# Proteins of untreated human A549 lung carcinoma cells (soluble lysate) (rows 1–387 of 1551)

A549 is a human lung adenocarcinoma cell line with wild-type p53. The cells were grown in normal medium, switched to serum-free medium for the final day, then lysed in a mild NP-40 detergent buffer, and the cleared soluble fraction was analysed.

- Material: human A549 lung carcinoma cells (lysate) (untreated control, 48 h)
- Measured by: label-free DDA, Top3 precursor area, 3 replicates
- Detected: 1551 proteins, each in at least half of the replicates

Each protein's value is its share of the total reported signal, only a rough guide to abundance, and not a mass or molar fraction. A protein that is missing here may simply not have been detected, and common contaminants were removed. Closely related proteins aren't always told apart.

rank	gene	name	amount (%)
1	ACTB	Actin, cytoplasmic 1	6.1
2	KRT8	Keratin, type II cytoskeletal 8	3.4
3	TXN	Thioredoxin	2.9
4	AHNAK	Neuroblast differentiation-associated protein AHNAK	2.5
5	HSPE1	10 kDa heat shock protein, mitochondrial	2.2
6	KRT18	Keratin, type I cytoskeletal 18	1.9
7	FLNA	Filamin-A	1.9
8	HSPA8	Heat shock cognate 71 kDa protein	1.8
9	TPI1	Triosephosphate isomerase	1.7
10	TUBB4B	Tubulin beta-4B chain	1.6
11	NCL	Nucleolin	1.5
12	HSPA5	Endoplasmic reticulum chaperone BiP	1.4
13	ENO1	Alpha-enolase	1.1
14	FLNB	Filamin-B	1
15	HSPD1	60 kDa heat shock protein, mitochondrial	0.98
16	PKM	Pyruvate kinase PKM	0.97
17	RPS27A	Ubiquitin-ribosomal protein eS31 fusion protein	0.93
18	LASP1	LIM and SH3 domain protein 1	0.92
19	HSP90AA1	Heat shock protein HSP 90-alpha	0.91
20	PRDX1	Peroxiredoxin-1	0.85
21	AHNAK2	Protein AHNAK2	0.83
22	ITGB1	Integrin beta-1	0.78
23	HSPB1	Heat shock protein beta-1	0.77
24	LDHB	L-lactate dehydrogenase B chain	0.75
25	AKR1B10	Aldo-keto reductase family 1 member B10	0.74
26	ALDOA	Fructose-bisphosphate aldolase A	0.71
27	CTTN	Src substrate cortactin	0.7
28	TKT	Transketolase	0.67
29	ANXA2	Annexin A2	0.65
30	PPIA	Peptidyl-prolyl cis-trans isomerase A	0.65
31	ALDH1A1	Aldehyde dehydrogenase 1A1	0.63
32	KRT7	Keratin, type II cytoskeletal 7	0.6
33	NPM1	Nucleophosmin	0.6
34	UCHL1	Ubiquitin carboxyl-terminal hydrolase isozyme L1	0.6
35	HSPA9	Stress-70 protein, mitochondrial	0.57
36	PGK1	Phosphoglycerate kinase 1	0.55
37	CALR	Calreticulin	0.53
38	LGALS1	Galectin-1	0.53
39	MAP1B	Microtubule-associated protein 1B	0.52
40	P4HB	Protein disulfide-isomerase	0.5
41	HSPA1B	Heat shock 70 kDa protein 1B	0.49
42	SERBP1	SERPINE1 mRNA-binding protein 1	0.48
43	MAP4	Microtubule-associated protein 4	0.48
44	LDHA	L-lactate dehydrogenase A chain	0.48
45	ALDH3A1	Aldehyde dehydrogenase, dimeric NADP-preferring	0.47
46	PFN1	Profilin-1	0.46
47	LMNA	Prelamin-A/C	0.46
48	YBX1	Y-box-binding protein 1	0.45
49	EEF1A1	Elongation factor 1-alpha 1	0.43
50	PDIA3	Protein disulfide-isomerase A3	0.43
51	GAPDH	Glyceraldehyde-3-phosphate dehydrogenase	0.4
52	AKR1C3	Aldo-keto reductase family 1 member C3	0.4
53	BASP1	Brain acid soluble protein 1	0.39
54	HSP90AB1	Heat shock protein HSP 90-beta	0.39
55	EIF4B	Eukaryotic translation initiation factor 4B	0.38
56	HNRNPK	Heterogeneous nuclear ribonucleoprotein K	0.38
57	NME2	Nucleoside diphosphate kinase B	0.38
58	TMSB4X	Thymosin beta-4	0.37
59	EIF5A	Eukaryotic translation initiation factor 5A-1	0.37
60	HSP90B1	Endoplasmin	0.36
61	ACTN4	Alpha-actinin-4	0.36
62	FUBP1	Far upstream element-binding protein 1	0.35
63	MYH9	Myosin-9	0.35
64	HDGF	Hepatoma-derived growth factor	0.34
65	KRT19	Keratin, type I cytoskeletal 19	0.34
66	CFL1	Cofilin-1	0.33
67	SRSF1	Serine/arginine-rich splicing factor 1	0.33
68	TCOF1	Treacle protein	0.31
69	G6PD	Glucose-6-phosphate 1-dehydrogenase	0.31
70	TUBA4A	Tubulin alpha-4A chain	0.3
71	H1-3	Histone H1.3	0.29
72	NQO1	NAD(P)H dehydrogenase [quinone] 1	0.29
73	SRSF2	Serine/arginine-rich splicing factor 2	0.28
74	PEBP1	Phosphatidylethanolamine-binding protein 1	0.27
75	MYL6	Myosin light polypeptide 6	0.27
76	PTMA	Prothymosin alpha	0.27
77	EEF2	Elongation factor 2	0.27
78	YWHAZ	14-3-3 protein zeta/delta	0.26
79	NASP	Nuclear autoantigenic sperm protein	0.26
80	CNBP	CCHC-type zinc finger nucleic acid binding protein	0.26
81	SLC3A2	Amino acid transporter heavy chain SLC3A2	0.26
82	MARCKS	Myristoylated alanine-rich C-kinase substrate	0.25
83	ANXA1	Annexin A1	0.25
84	TUBB	Tubulin beta chain	0.25
85	CAST	Calpastatin	0.25
86	IDH1	Isocitrate dehydrogenase [NADP] cytoplasmic	0.23
87	RPS3A	Small ribosomal subunit protein eS1	0.23
88	AKR1B1	Aldo-keto reductase family 1 member B1	0.23
89	VIM	Vimentin	0.22
90	CD44	CD44 antigen	0.22
91	KHSRP	Far upstream element-binding protein 2	0.22
92	RAD23B	UV excision repair protein RAD23 homolog B	0.22
93	CALM3	Calmodulin-3	0.22
94	SPTAN1	Spectrin alpha chain, non-erythrocytic 1	0.21
95	NUCKS1	Nuclear ubiquitous casein and cyclin-dependent kinase substrate 1	0.21
96	PLEC	Plectin	0.21
97	LRRFIP1	Leucine-rich repeat flightless-interacting protein 1	0.21
98	SET	Protein SET	0.21
99	SFN	14-3-3 protein sigma	0.2
100	CTSB	Cathepsin B	0.2
101	HMGB1	High mobility group protein B1	0.19
102	PGD	6-phosphogluconate dehydrogenase, decarboxylating	0.19
103	RPN1	Dolichyl-diphosphooligosaccharide--protein glycosyltransferase subunit 1	0.19
104	PHB1	Prohibitin 1	0.19
105	JPT1	Jupiter microtubule associated homolog 1	0.19
106	TUBA1C	Tubulin alpha-1C chain	0.18
107	PDIA4	Protein disulfide-isomerase A4	0.18
108	UGDH	UDP-glucose 6-dehydrogenase	0.18
109	VCP	Transitional endoplasmic reticulum ATPase	0.18
110	LUC7L2	Putative RNA-binding protein Luc7-like 2	0.17
111	HNRNPA1	Heterogeneous nuclear ribonucleoprotein A1	0.17
112	PPIB	Peptidyl-prolyl cis-trans isomerase B	0.17
113	SOD1	Superoxide dismutase [Cu-Zn]	0.17
114	GPI	Glucose-6-phosphate isomerase	0.16
115	FUS	RNA-binding protein FUS	0.16
116	PLIN3	Perilipin-3	0.16
117	CALD1	Caldesmon	0.16
118	PCNA	Proliferating cell nuclear antigen	0.16
119	NSFL1C	NSFL1 cofactor p47	0.16
120	TALDO1	Transaldolase	0.16
121	MT2A	Metallothionein-2	0.15
122	TMPO	Lamina-associated polypeptide 2, isoform alpha	0.15
123	MSN	Moesin	0.15
124	VCL	Vinculin	0.15
125	RRBP1	Ribosome-binding protein 1	0.15
126	HINT1	Adenosine 5'-monophosphoramidase HINT1	0.15
127	ACLY	ATP-citrate synthase	0.15
128	HNRNPD	Heterogeneous nuclear ribonucleoprotein D0	0.15
129	FKBP3	Peptidyl-prolyl cis-trans isomerase FKBP3	0.15
130	PRKCSH	Glucosidase 2 subunit beta	0.14
131	H2BC21	Histone H2B type 2-E	0.14
132	NAP1L1	Nucleosome assembly protein 1-like 1	0.14
133	RPL4	Large ribosomal subunit protein uL4	0.14
134	HNRNPA2B1	Heterogeneous nuclear ribonucleoproteins A2/B1	0.13
135	SUMO3	Small ubiquitin-related modifier 3	0.13
136	STIP1	Stress-induced-phosphoprotein 1	0.13
137	PPM1G	Protein phosphatase 1G	0.13
138	RPL29	Large ribosomal subunit protein eL29	0.13
139	CKAP4	Cytoskeleton-associated protein 4	0.13
140	RAB10	Ras-related protein Rab-10	0.13
141	SFPQ	Splicing factor, proline- and glutamine-rich	0.13
142	PARK7	Parkinson disease protein 7	0.12
143	CALU	Calumenin	0.12
144	EEF1D	Elongation factor 1-delta	0.12
145	CLTA	Clathrin light chain A	0.12
146	SLC25A5	ADP/ATP translocase 2	0.12
147	AHCYL1	S-adenosylhomocysteine hydrolase-like protein 1	0.12
148	PCBP1	Poly(rC)-binding protein 1	0.12
149	TPM2	Tropomyosin beta chain	0.12
150	TAGLN2	Transgelin-2	0.11
151	RPSA	Small ribosomal subunit protein uS2	0.11
152	RAN	GTP-binding nuclear protein Ran	0.11
153	SF3B2	Splicing factor 3B subunit 2	0.11
154	SRSF3	Serine/arginine-rich splicing factor 3	0.11
155	YWHAE	14-3-3 protein epsilon	0.11
156	SF1	Splicing factor 1	0.11
157	TNKS1BP1	182 kDa tankyrase-1-binding protein	0.11
158	ITGA3	Integrin alpha-3	0.11
159	TXNDC5	Thioredoxin domain-containing protein 5	0.1
160	YWHAQ	14-3-3 protein theta	0.1
161	RPS21	Small ribosomal subunit protein eS21	0.1
162	NACA	Nascent polypeptide-associated complex subunit alpha	0.1
163	CLTC	Clathrin heavy chain 1	0.1
164	SNRNP70	U1 small nuclear ribonucleoprotein 70 kDa	0.099
165	TUBB3	Tubulin beta-3 chain	0.098
166	RPL19	Large ribosomal subunit protein eL19	0.097
167	KTN1	Kinectin	0.097
168	HMGB2	High mobility group protein B2	0.097
169	RPS20	Small ribosomal subunit protein uS10	0.095
170	NHERF1	Na(+)/H(+) exchange regulatory cofactor NHE-RF1	0.094
171	RPS3	Small ribosomal subunit protein uS3	0.094
172	HNRNPH1	Heterogeneous nuclear ribonucleoprotein H	0.093
173	SH3KBP1	SH3 domain-containing kinase-binding protein 1	0.093
174	S100A11	Protein S100-A11	0.092
175	NOLC1	Nucleolar and coiled-body phosphoprotein 1	0.092
176	RPS12	Small ribosomal subunit protein eS12	0.091
177	NAP1L4	Nucleosome assembly protein 1-like 4	0.091
178	SUMO2	Small ubiquitin-related modifier 2	0.091
179	MDH2	Malate dehydrogenase, mitochondrial	0.09
180	AKAP12	A-kinase anchor protein 12	0.089
181	CLINT1	Clathrin interactor 1	0.087
182	SPTBN1	Spectrin beta chain, non-erythrocytic 1	0.086
183	PSMD9	26S proteasome non-ATPase regulatory subunit 9	0.086
184	TLN1	Talin-1	0.085
185	H1-10	Histone H1.10	0.085
186	UBAP2L	Ubiquitin-associated protein 2-like	0.085
187	EIF4H	Eukaryotic translation initiation factor 4H	0.082
188	RPL6	Large ribosomal subunit protein eL6	0.081
189	NME1	Nucleoside diphosphate kinase A	0.08
190	NAMPT	Nicotinamide phosphoribosyltransferase	0.08
191	GGCT	Gamma-glutamylcyclotransferase	0.08
192	PDIA6	Protein disulfide-isomerase A6	0.08
193	S100A6	Protein S100-A6	0.08
194	EZR	Ezrin	0.079
195	ATP5F1B	ATP synthase F(1) complex subunit beta, mitochondrial	0.079
196	PCNP	PEST proteolytic signal-containing nuclear protein	0.079
197	CCT8	T-complex protein 1 subunit theta	0.078
198	PPP1R12A	Protein phosphatase 1 regulatory subunit 12A	0.078
199	FABP5	Fatty acid-binding protein 5	0.078
200	COTL1	Coactosin-like protein	0.078
201	RPL7	Large ribosomal subunit protein uL30	0.077
202	CSRP1	Cysteine and glycine-rich protein 1	0.076
203	PSAP	Prosaposin	0.076
204	TXNDC17	Thioredoxin domain-containing protein 17	0.076
205	RPL23A	Large ribosomal subunit protein uL23	0.076
206	NPC2	NPC intracellular cholesterol transporter 2	0.076
207	PA2G4	Proliferation-associated protein 2G4	0.075
208	FASN	Fatty acid synthase	0.075
209	BAG3	BAG family molecular chaperone regulator 3	0.075
210	RNH1	Ribonuclease inhibitor	0.075
211	JPT2	Jupiter microtubule associated homolog 2	0.075
212	SRSF6	Serine/arginine-rich splicing factor 6	0.073
213	ANXA5	Annexin A5	0.073
214	YBX3	Y-box-binding protein 3	0.072
215	PTGES3	Prostaglandin E synthase 3	0.072
216	DBNL	Drebrin-like protein	0.072
217	YWHAB	14-3-3 protein beta/alpha	0.071
218	LAP3	Cytosol aminopeptidase	0.07
219	EEF1B2	Elongation factor 1-beta	0.07
220	FKBP4	Peptidyl-prolyl cis-trans isomerase FKBP4	0.069
221	RPL12	Large ribosomal subunit protein uL11	0.068
222	RACK1	Small ribosomal subunit protein RACK1	0.068
223	PRRC2C	Protein PRRC2C	0.068
224	CAVIN1	Caveolae-associated protein 1	0.068
225	SEPTIN9	Septin-9	0.068
226	EWSR1	RNA-binding protein EWS	0.066
227	CANX	Calnexin	0.066
228	MARCKSL1	MARCKS-related protein	0.066
229	ATP5F1A	ATP synthase F(1) complex subunit alpha, mitochondrial	0.066
230	RPL28	Large ribosomal subunit protein eL28	0.065
231	CBR1	Carbonyl reductase [NADPH] 1	0.065
232	ATXN2L	Ataxin-2-like protein	0.064
233	SNX6	Sorting nexin-6	0.063
234	PLS3	Plastin-3	0.062
235	PDLIM1	PDZ and LIM domain protein 1	0.062
236	IGFBP3	Insulin-like growth factor-binding protein 3	0.062
237	MISP	Mitotic interactor and substrate of PLK1	0.062
238	MARS1	Methionine--tRNA ligase, cytoplasmic	0.061
239	SNX1	Sorting nexin-1	0.061
240	TBCB	Tubulin-folding cofactor B	0.061
241	TUFM	Elongation factor Tu, mitochondrial	0.061
242	GLOD4	Glyoxalase domain-containing protein 4	0.06
243	PSMA5	Proteasome subunit alpha type-5	0.06
244	YWHAG	14-3-3 protein gamma	0.059
245	CCT7	T-complex protein 1 subunit eta	0.059
246	RBBP7	Histone-binding protein RBBP7	0.059
247	ZYX	Zyxin	0.059
248	SUB1	Activated RNA polymerase II transcriptional coactivator p15	0.059
249	DPYSL2	Dihydropyrimidinase-related protein 2	0.059
250	SRRT	Serrate RNA effector molecule homolog	0.058
251	MTDH	Protein LYRIC	0.057
252	RPL3	Large ribosomal subunit protein uL3	0.057
253	ELOB	Elongin-B	0.057
254	HNRNPF	Heterogeneous nuclear ribonucleoprotein F	0.057
255	PHPT1	14 kDa phosphohistidine phosphatase	0.057
256	ILF3	Interleukin enhancer-binding factor 3	0.056
257	CAPRIN1	Caprin-1	0.056
258	GAA	Lysosomal alpha-glucosidase	0.055
259	RPS14	Small ribosomal subunit protein uS11	0.055
260	STAM2	Signal transducing adapter molecule 2	0.055
261	RPS18	Small ribosomal subunit protein uS13	0.054
262	TJP1	Tight junction protein 1	0.054
263	EMD	Emerin	0.054
264	TCEA1	Transcription elongation factor A protein 1	0.054
265	RPL10	Large ribosomal subunit protein uL16	0.054
266	RPA1	Replication protein A 70 kDa DNA-binding subunit	0.054
267	RPL8	Large ribosomal subunit protein uL2	0.053
268	PSMB7	Proteasome subunit beta type-7	0.053
269	G3BP1	Ras GTPase-activating protein-binding protein 1	0.052
270	HMGA1	High mobility group protein HMG-I/HMG-Y	0.052
271	PRDX3	Thioredoxin-dependent peroxide reductase, mitochondrial	0.052
272	CAV1	Caveolin-1	0.051
273	PSMA6	Proteasome subunit alpha type-6	0.051
274	RAB1B	Ras-related protein Rab-1B	0.05
275	ASPH	Aspartyl/asparaginyl beta-hydroxylase	0.05
276	PTMS	Parathymosin	0.05
277	CCDC6	Coiled-coil domain-containing protein 6	0.05
278	CIAPIN1	Anamorsin	0.05
279	TPR	Nucleoprotein TPR	0.049
280	PTGR1	Prostaglandin reductase 1	0.049
281	STMN1	Stathmin	0.049
282	VASP	Vasodilator-stimulated phosphoprotein	0.049
283	RPS4X	Small ribosomal subunit protein eS4, X isoform	0.049
284	CCT2	T-complex protein 1 subunit beta	0.049
285	PAWR	PRKC apoptosis WT1 regulator protein	0.048
286	TXNRD1	Thioredoxin reductase 1, cytoplasmic	0.047
287	AHCY	Adenosylhomocysteinase	0.047
288	EEF1G	Elongation factor 1-gamma	0.046
289	CLIP1	CAP-Gly domain-containing linker protein 1	0.046
290	UBA1	Ubiquitin-like modifier-activating enzyme 1	0.045
291	SSB	Lupus La protein	0.045
292	IQGAP1	Ras GTPase-activating-like protein IQGAP1	0.045
293	PCBP2	Poly(rC)-binding protein 2	0.045
294	SH3BGRL3	SH3 domain-binding glutamic acid-rich-like protein 3	0.045
295	RPL10A	Large ribosomal subunit protein uL1	0.044
296	ITGAV	Integrin alpha-V	0.044
297	TCP1	T-complex protein 1 subunit alpha	0.044
298	ETFA	Electron transfer flavoprotein subunit alpha, mitochondrial	0.044
299	KIF5B	Kinesin-1 heavy chain	0.044
300	SQSTM1	Sequestosome-1	0.043
301	PSMD4	26S proteasome non-ATPase regulatory subunit 4	0.043
302	EIF3CL	Eukaryotic translation initiation factor 3 subunit C-like protein	0.043
303	CAPNS1	Calpain small subunit 1	0.043
304	H1-0	Histone H1.0	0.043
305	NDUFS6	NADH dehydrogenase [ubiquinone] iron-sulfur protein 6, mitochondrial	0.043
306	EIF4G1	Eukaryotic translation initiation factor 4 gamma 1	0.042
307	AARS1	Alanine--tRNA ligase, cytoplasmic	0.042
308	RPL31	Large ribosomal subunit protein eL31	0.042
309	MDH1	Malate dehydrogenase, cytoplasmic	0.042
310	RPL18	Large ribosomal subunit protein eL18	0.042
311	RPS7	Small ribosomal subunit protein eS7	0.042
312	ETFB	Electron transfer flavoprotein subunit beta	0.042
313	HNRNPM	Heterogeneous nuclear ribonucleoprotein M	0.041
314	ACTN1	Alpha-actinin-1	0.041
315	EIF3I	Eukaryotic translation initiation factor 3 subunit I	0.041
316	PABPC1	Polyadenylate-binding protein 1	0.04
317	HSPA4	Heat shock 70 kDa protein 4	0.04
318	RPS2	Small ribosomal subunit protein uS5	0.04
319	RPS5	Small ribosomal subunit protein uS7	0.04
320	DDX3X	ATP-dependent RNA helicase DDX3X	0.04
321	CCT4	T-complex protein 1 subunit delta	0.04
322	TOR1AIP1	Torsin-1A-interacting protein 1	0.04
323	CTSD	Cathepsin D	0.04
324	PHB2	Prohibitin-2	0.04
325	ARHGDIA	Rho GDP-dissociation inhibitor 1	0.039
326	PFAS	Phosphoribosylformylglycinamidine synthase	0.039
327	CNN2	Calponin-2	0.039
328	ACTA1	Actin, alpha skeletal muscle	0.039
329	HPRT1	Hypoxanthine-guanine phosphoribosyltransferase	0.039
330	SRRM2	Serine/arginine repetitive matrix protein 2	0.039
331	RPL13	Large ribosomal subunit protein eL13	0.039
332	RPL17	Large ribosomal subunit protein uL22	0.038
333	TPM4	Tropomyosin alpha-4 chain	0.038
334	RPS8	Small ribosomal subunit protein eS8	0.038
335	ZC3H4	Zinc finger CCCH domain-containing protein 4	0.038
336	SCRN1	Secernin-1	0.038
337	PSMC3	26S proteasome regulatory subunit 6A	0.037
338	PGAM1	Phosphoglycerate mutase 1	0.037
339	HSPH1	Heat shock protein 105 kDa	0.037
340	EIF4A1	Eukaryotic initiation factor 4A-I	0.037
341	USP5	Ubiquitin carboxyl-terminal hydrolase 5	0.037
342	PTBP1	Polypyrimidine tract-binding protein 1	0.037
343	VDAC1	Non-selective voltage-gated ion channel VDAC1	0.037
344	PVR	Poliovirus receptor	0.037
345	ALYREF	THO complex subunit 4	0.037
346	EPRS1	Bifunctional glutamate/proline--tRNA ligase	0.036
347	TRIM28	Transcription intermediary factor 1-beta	0.036
348	DUT	Deoxyuridine 5'-triphosphate nucleotidohydrolase, mitochondrial	0.036
349	MYL12B	Myosin regulatory light chain 12B	0.036
350	GRN	Progranulin	0.036
351	UBE2N	Ubiquitin-conjugating enzyme E2 N	0.036
352	HNRNPAB	Heterogeneous nuclear ribonucleoprotein A/B	0.036
353	SH3BGRL	Adapter SH3BGRL	0.035
354	EIF2S2	Eukaryotic translation initiation factor 2 subunit 2	0.035
355	MESD	LRP chaperone MESD	0.035
356	MTHFD1	C-1-tetrahydrofolate synthase, cytoplasmic	0.035
357	RHOA	Transforming protein RhoA	0.035
358	EIF5	Eukaryotic translation initiation factor 5	0.035
359	CCT3	T-complex protein 1 subunit gamma	0.035
360	DYNC1H1	Cytoplasmic dynein 1 heavy chain 1	0.035
361	GSTP1	Glutathione S-transferase P	0.035
362	RPL22	Large ribosomal subunit protein eL22	0.035
363	CAPG	Macrophage-capping protein	0.034
364	ATIC	Bifunctional purine biosynthesis protein ATIC	0.034
365	GANAB	Neutral alpha-glucosidase AB	0.034
366	ANXA4	Annexin A4	0.034
367	CAP1	Adenylyl cyclase-associated protein 1	0.034
368	BSG	Basigin	0.034
369	RPS16	Small ribosomal subunit protein uS9	0.034
370	XRCC5	X-ray repair cross-complementing protein 5	0.034
371	FSCN1	Fascin	0.034
372	APEX1	DNA repair nuclease/redox regulator APEX1	0.034
373	IL18	Interleukin-18	0.034
374	GNS	N-acetylglucosamine-6-sulfatase	0.033
375	DYNC1I2	Cytoplasmic dynein 1 intermediate chain 2	0.033
376	THRAP3	Thyroid hormone receptor-associated protein 3	0.033
377	TPD52L2	Tumor protein D54	0.033
378	STOML2	Stomatin-like protein 2, mitochondrial	0.033
379	TP53I3	Quinone oxidoreductase PIG3	0.033
380	GLG1	Golgi apparatus protein 1	0.033
381	RPS28	Small ribosomal subunit protein eS28	0.033
382	MYOF	Myoferlin	0.033
383	WBP11	WW domain-binding protein 11	0.033
384	AKR1C2	Aldo-keto reductase family 1 member C2	0.033
385	RPLP0	Large ribosomal subunit protein uL10	0.033
386	AHSA1	Activator of 90 kDa heat shock protein ATPase homolog 1	0.033
387	DLD	Dihydrolipoyl dehydrogenase, mitochondrial	0.033

Actin, keratins 8 and 18 and glycolytic enzymes rank near the top, as expected for an epithelial carcinoma line. AKR1B10, ALDH1A1 and ALDH3A1 are prominent. These detoxifying enzymes are characteristic of A549, whose KEAP1 mutation keeps the NRF2 antioxidant programme switched on.